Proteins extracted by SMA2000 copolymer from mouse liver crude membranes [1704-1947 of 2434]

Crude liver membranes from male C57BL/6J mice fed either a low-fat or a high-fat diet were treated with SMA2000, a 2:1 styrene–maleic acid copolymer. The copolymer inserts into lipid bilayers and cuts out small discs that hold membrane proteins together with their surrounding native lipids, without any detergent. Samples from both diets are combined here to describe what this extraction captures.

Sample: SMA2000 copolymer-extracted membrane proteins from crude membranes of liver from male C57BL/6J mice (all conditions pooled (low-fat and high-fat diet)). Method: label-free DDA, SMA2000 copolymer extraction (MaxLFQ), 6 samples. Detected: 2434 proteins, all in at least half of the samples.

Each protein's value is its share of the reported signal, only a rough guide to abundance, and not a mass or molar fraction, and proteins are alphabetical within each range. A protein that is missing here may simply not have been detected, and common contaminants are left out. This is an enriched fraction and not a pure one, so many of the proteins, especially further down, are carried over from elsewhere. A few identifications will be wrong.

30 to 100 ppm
Aadat [Q9WVM8]: usual location: mitochondrion
Abhd16a [Q9Z1Q2]: usual location: membrane
Acot12 [Q9DBK0]: usual location: cytoplasm and cytosol
Apoa5 [Q8C7G5]: usual location: secreted and early endosome
Arhgdia [Q99PT1]: usual location: cytoplasm
Arpc1a [Q9R0Q6]: usual location: cytoplasm and cytoskeleton
Atp5if1 [O35143]: usual location: mitochondrion
Atp6v0a1 [Q9Z1G4]: usual location: cytoplasmic vesicle and clathrin-coated vesicle membrane
Bet1 [O35623]: usual location: endoplasmic reticulum and Golgi
Bnip3 [O55003]: usual location: mitochondrion
Cav1 [P49817]: usual location: Golgi and cell membrane
Ckm [P07310]: usual location: cytoplasm
Clcc1 [Q99LI2]: usual location: endoplasmic reticulum
Clec4f [P70194]: usual location: membrane
Cops3 [O88543]: usual location: cytoplasm and nucleus
Cr1l [Q64735]: usual location: membrane
Creg1 [O88668]: usual location: secreted
Cse1l [Q9ERK4]: usual location: cytoplasm and nucleus
Dad1 [P61804]: usual location: endoplasmic reticulum
Dcaf8 [Q8N7N5]: usual location: nucleus and cytoplasm
Dnm2 [P39054]: usual location: cytoplasm and cytoskeleton
Eftud2 [O08810]: usual location: nucleus
Ehd1 [Q9WVK4]: usual location: recycling endosome membrane and early endosome membrane
Eif4e [P63073]: usual location: cytoplasm and p-body
Eppk1 [Q8R0W0]: usual location: cytoplasm and cytoskeleton
Esyt1 [Q3U7R1]: usual location: endoplasmic reticulum and cell membrane
Ethe1 [Q9DCM0]: usual location: cytoplasm and nucleus
F11r [O88792]: usual location: cell junction and tight junction
Fbxo6 [Q9QZN4]: usual location: cytoplasm
Fdft1 [P53798]: usual location: endoplasmic reticulum
Flot1 [O08917]: usual location: cell membrane and endosome
Gcat [O88986]: usual location: mitochondrion and nucleus
Gclm [O09172]
Ggt5 [Q9Z2A9]: usual location: membrane
Gnai3 [Q9DC51]: usual location: cytoplasm and cell membrane
Gphn [Q8BUV3]: usual location: postsynaptic cell membrane and cell membrane
Gstm7 [Q80W21]: usual location: cytoplasm
Habp4 [Q9JKS5]: usual location: nucleus and cytoplasm
Hectd3 [Q3U487]: usual location: cytoplasm and perinuclear region
Hgsnat [Q3UDW8]: usual location: lysosome
Hmga1 [P17095]: usual location: nucleus and chromosome
Hpcal1 [P62748]: usual location: membrane
Hpn [O35453]: usual location: apical cell membrane and cell membrane
Hprt1 [P00493]: usual location: cytoplasm
Hrg [Q9ESB3]: usual location: secreted
Hsdl2 [Q2TPA8]: usual location: peroxisome and mitochondrion
Hspa13 [Q8BM72]: usual location: microsome and endoplasmic reticulum
Idh3g [P70404]: usual location: mitochondrion
Ilk [O55222]: usual location: cell junction and focal adhesion
Isoc1 [Q91V64]
Larp1 [Q6ZQ58]: usual location: cytoplasm and cytoplasmic granule
Lgals8 [Q9JL15]: usual location: cytoplasmic vesicle and cytoplasm
Lsm8 [Q6ZWM4]: usual location: nucleus
Matr3 [Q8K310]: usual location: nucleus
Mcu [Q3UMR5]: usual location: mitochondrion
Mrpl12 [Q9DB15]: usual location: mitochondrion
Mrpl18 [Q9CQL5]: usual location: mitochondrion
Mrpl23 [O35972]: usual location: mitochondrion
Mrpl38 [Q8K2M0]: usual location: mitochondrion
Mrpl44 [Q9CY73]: usual location: mitochondrion
Mrpl51 [Q9CPY1]: usual location: mitochondrion
Mrps18b [Q99N84]: usual location: mitochondrion
Msn [P26041]: usual location: cell membrane and cytoplasm
Mybbp1a [Q7TPV4]: usual location: nucleus and nucleolus
Myo6 [Q64331]: usual location: Golgi and nucleus
Naprt [Q8CC86]: usual location: cytoplasm and cytosol
Ndufab1 [Q9CR21]: usual location: mitochondrion
Ndufaf1 [Q9CWX2]: usual location: mitochondrion
Nudt19 [P11930]: usual location: peroxisome
Osbp [Q3B7Z2]: usual location: cytoplasm and cytosol
Osbpl1a [Q91XL9]: usual location: late endosome
Osbpl9 [A2A8Z1]: usual location: late endosome membrane and Golgi
Oxsm [Q9D404]: usual location: mitochondrion
Plpbp [Q9Z2Y8]
Pmm2 [Q9Z2M7]: usual location: cytoplasm
Prkar2a [P12367]: usual location: cytoplasm and cell membrane
Prpf8 [Q99PV0]: usual location: nucleus
Psmb10 [O35955]: usual location: cytoplasm and nucleus
Rpl37 [Q9D823]: usual location: cytoplasm
Rsl1d1 [Q8BVY0]: usual location: nucleus and nucleolus
Rusf1 [Q91W34]: usual location: membrane
Samhd1 [Q60710]: usual location: nucleus and chromosome
Sars1 [P26638]: usual location: cytoplasm and nucleus
Scfd1 [Q8BRF7]: usual location: cytoplasm and endoplasmic reticulum
Septin2 [P42208]: usual location: cytoplasm and cytoskeleton
Serping1 [P97290]: usual location: secreted
Sf3a2 [Q62203]: usual location: nucleus
Sf3b3 [Q921M3]: usual location: nucleus
Slc35b1 [P97858]: usual location: endoplasmic reticulum
Snap23 [O09044]: usual location: cell membrane and synapse
Snx9 [Q91VH2]: usual location: cytoplasmic vesicle membrane and cell membrane
Sptbn1 [Q62261]: usual location: cytoplasm and cytoskeleton
Stxbp3 [Q60770]: usual location: cytoplasm and cytosol
Trabd [Q99JY4]
U2af2 [P26369]: usual location: nucleus
Ube2v1 [Q9CZY3]: usual location: nucleus
Ufl1 [Q8CCJ3]: usual location: endoplasmic reticulum and cytoplasm
Ufsp2 [Q99K23]: usual location: endoplasmic reticulum and cytoplasm
Uso1 [Q9Z1Z0]: usual location: cytoplasm and cytosol
Vps26b [Q8C0E2]: usual location: cytoplasm and membrane
Xrn2 [Q9DBR1]: usual location: nucleus and nucleolus

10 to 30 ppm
Aars1 [Q8BGQ7]: usual location: cytoplasm and nucleus
Abca8b [Q8K440]: usual location: cell membrane and basolateral cell membrane
Abcc3 [B2RX12]: usual location: basolateral cell membrane and basal cell membrane
Abcf1 [Q6P542]: usual location: cytoplasm and nucleus
Actn1 [Q7TPR4]: usual location: cytoplasm and cytoskeleton
Adhfe1 [Q8R0N6]: usual location: mitochondrion
Adpgk [Q8VDL4]: usual location: secreted
Afg3l1 [Q920A7]: usual location: mitochondrion
Akap1 [O08715]: usual location: mitochondrion and endoplasmic reticulum
Amfr [Q9R049]: usual location: endoplasmic reticulum
Amt [Q8CFA2]: usual location: mitochondrion
Ank1 [Q02357]: usual location: cytoplasm and cytoskeleton
Ap1g1 [P22892]: usual location: Golgi and cytoplasmic vesicle
Ap2a1 [P17426]: usual location: cell membrane and membrane
Ap3b1 [Q9Z1T1]: usual location: cytoplasmic vesicle and clathrin-coated vesicle membrane
Apom [Q9Z1R3]: usual location: secreted
Bnip1 [Q6QD59]: usual location: endoplasmic reticulum and mitochondrion
Bpnt1 [Q9Z0S1]
Cadm1 [Q8R5M8]: usual location: cell membrane and synaptic cell membrane
Capn1 [O35350]: usual location: cytoplasm and cell membrane
Capn2 [O08529]: usual location: cytoplasm and cell membrane
Cd68 [P31996]: usual location: endosome membrane and lysosome
Cdo1 [P60334]
Cemip2 [Q5FWI3]: usual location: cell membrane
Clec2d [Q91V08]: usual location: cell membrane
Cndp2 [Q9D1A2]: usual location: cytoplasm
Cops4 [O88544]: usual location: cytoplasm and nucleus
Coq5 [Q9CXI0]: usual location: mitochondrion
Coro1a [O89053]: usual location: cytoplasm and cytoskeleton
Cox7a2l [Q61387]: usual location: mitochondrion
Cp [Q61147]: usual location: secreted
Cpt1b [Q924X2]: usual location: mitochondrion
Creld1 [Q91XD7]: usual location: membrane
Ctsf [Q9R013]: usual location: lysosome
Ctsz [Q9WUU7]: usual location: lysosome
Cyp20a1 [Q8BKE6]: usual location: membrane
Cyp4a12b [A2A974]: usual location: endoplasmic reticulum and microsome membrane
Cyp7a1 [Q64505]: usual location: endoplasmic reticulum and microsome membrane
Ddx17 [Q501J6]: usual location: nucleus and nucleolus
Ddx6 [P54823]: usual location: cytoplasm and p-body
Dhrs3 [O88876]: usual location: membrane
Dnajc22 [Q8CHS2]: usual location: membrane
Dnm1l [Q8K1M6]: usual location: cytoplasm and cytosol
Dpy19l1 [A6X919]: usual location: endoplasmic reticulum
Ecpas [Q6PDI5]: usual location: endoplasmic reticulum and endosome
Eif1 [P48024]: usual location: cytoplasm
Enpp3 [Q6DYE8]: usual location: cell membrane and apical cell membrane
Eps8l2 [Q99K30]: usual location: cytoplasm and cell projection
Ergic2 [Q9CR89]: usual location: endoplasmic reticulum and Golgi
Fam3c [Q91VU0]: usual location: secreted and cytoplasmic vesicle
Fam98b [Q80VD1]: usual location: nucleus and cytoplasm
Fermt2 [Q8CIB5]: usual location: cytoplasm and cell cortex
Fggy [A2AJL3]
Gfpt1 [P47856]
Glrx5 [Q80Y14]: usual location: mitochondrion
Gltpd2 [Q8K0R6]
Gps1 [Q99LD4]: usual location: cytoplasm and nucleus
Gpx3 [P46412]: usual location: secreted
Hars1 [Q61035]: usual location: cytoplasm
Hint3 [Q9CPS6]: usual location: cytoplasm and nucleus
Hmgb2 [P30681]: usual location: nucleus and chromosome
Hnrnph1 [O35737]: usual location: nucleus and nucleoplasm
Hp [Q61646]: usual location: secreted
Hspa1b [P17879]: usual location: cytoplasm and cytoskeleton
Ide [Q9JHR7]: usual location: cytoplasm and cytosol
Itih2 [Q61703]: usual location: secreted
Kng1 [O08677]: usual location: secreted and extracellular space
Ldlr [P35951]: usual location: cell membrane and membrane
Lypla1 [P97823]: usual location: cytoplasm and cell membrane
Mme [Q61391]: usual location: cell membrane
Mrpl53 [Q9D1H8]: usual location: mitochondrion
Mrps14 [Q9CR88]: usual location: mitochondrion
Mrps25 [Q9D125]: usual location: mitochondrion
Mug2 [P28666]: usual location: secreted
Mycbp [Q9EQS3]: usual location: cytoplasm and nucleus
Naa10 [Q9QY36]: usual location: cytoplasm and nucleus
Naxd [Q9CZ42]: usual location: mitochondrion
Ndufaf3 [Q9JKL4]: usual location: nucleus and mitochondrion
Nsf [P46460]: usual location: cytoplasm
Nudc [O35685]: usual location: cytoplasm and cytoskeleton
Os9 [Q8K2C7]: usual location: endoplasmic reticulum
Pdk1 [Q8BFP9]: usual location: mitochondrion
Pef1 [Q8BFY6]: usual location: cytoplasm and endoplasmic reticulum
Pemt [Q61907]: usual location: endoplasmic reticulum and mitochondrion
Pex11b [Q9Z210]: usual location: peroxisome
Pex5 [O09012]: usual location: cytoplasm and cytosol
Pfkfb1 [P70266]
Pfkm [P47857]: usual location: cytoplasm and cell projection
Pgam5 [Q8BX10]: usual location: mitochondrion
Pgap1 [Q3UUQ7]: usual location: endoplasmic reticulum
Pigk [Q9CXY9]: usual location: endoplasmic reticulum
Pigs [Q6PD26]: usual location: endoplasmic reticulum
Pkm [P52480]: usual location: cytoplasm and nucleus
Ppt1 [O88531]: usual location: lysosome and secreted
Prkag1 [O54950]
Prkra [Q9WTX2]: usual location: cytoplasm and perinuclear region
Prps2 [Q9CS42]
Ptgs1 [P22437]: usual location: microsome membrane and endoplasmic reticulum
Pygm [Q9WUB3]
Q5EBG8, Uncharacterized protein C1orf50 homolog
Rab21 [P35282]: usual location: endoplasmic reticulum and Golgi
Rab5a [Q9CQD1]: usual location: cell membrane and early endosome membrane
Rala [P63321]: usual location: cell membrane and cleavage furrow
Rap2c [Q8BU31]: usual location: cytoplasm and recycling endosome membrane
Rdh10 [Q8VCH7]: usual location: microsome membrane and endoplasmic reticulum
Rmnd1 [Q8CI78]: usual location: mitochondrion
Rpl22l1 [Q9D7S7]
Ruvbl2 [Q9WTM5]: usual location: nucleus and nucleoplasm
Scrn3 [Q3TMH2]
Sdr39u1 [Q5M8N4]
Selenoi [Q80TA1]: usual location: endoplasmic reticulum
Serpina1e [Q00898]: usual location: secreted
Sf3a1 [Q8K4Z5]: usual location: nucleus
Sf3b1 [Q99NB9]: usual location: nucleus
Sgpp1 [Q9JI99]: usual location: endoplasmic reticulum and cell membrane
Sh3bgrl [Q9JJU8]: usual location: cytoplasm and cytosol
Slc6a13 [P31649]: usual location: cell membrane and basolateral cell membrane
Slc7a2 [P18581]: usual location: cell membrane
Slco1a4 [Q9EP96]: usual location: cell membrane
Slco2a1 [Q9EPT5]: usual location: cell membrane and basal cell membrane
Slmap [Q3URD3]: usual location: cell membrane and sarcolemma
Smpd2 [O70572]: usual location: cell membrane
Snrpa1 [P57784]: usual location: nucleus
Srrt [Q99MR6]: usual location: nucleus and nucleoplasm
Tap1 [P21958]: usual location: endoplasmic reticulum
Tap2 [P36371]: usual location: endoplasmic reticulum
Thnsl2 [Q80W22]
Timm21 [Q8CCM6]: usual location: mitochondrion
Timm29 [Q8BGX2]: usual location: mitochondrion
Tmed1 [Q3V009]: usual location: cell membrane and endoplasmic reticulum
Tmem186 [Q9CR76]: usual location: mitochondrion
Tmem214 [Q8BM55]: usual location: endoplasmic reticulum
Tmx3 [Q8BXZ1]: usual location: endoplasmic reticulum
Tollip [Q9QZ06]: usual location: cytoplasm and endosome
Top1 [Q04750]: usual location: nucleus and nucleolus
Txnrd1 [Q9JMH6]: usual location: cytoplasm
Ube2d3 [P61079]: usual location: cell membrane and endosome membrane
Usp5 [P56399]: usual location: cytoplasm and stress granule
Vamp7 [P70280]: usual location: cytoplasmic vesicle and secretory vesicle membrane
Vnn1 [Q9Z0K8]: usual location: cell membrane
Ykt6 [Q9CQW1]: usual location: cytoplasm and cytosol
Yme1l1 [O88967]: usual location: mitochondrion
Ywhah [P68510]: usual location: cytoplasm